Title: ROHU_034956, small monomeric GTPase in Labeo rohita

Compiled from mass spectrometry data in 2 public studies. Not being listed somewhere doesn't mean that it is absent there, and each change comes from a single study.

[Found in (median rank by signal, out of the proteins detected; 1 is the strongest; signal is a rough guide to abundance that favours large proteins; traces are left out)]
kidney [#310 of 820 (1 study)]
kidney (Labeo rohita with Edwardsiella tarda) [#320 of 660 (1 study)]
intestine [#730 of 2000 (1 study)]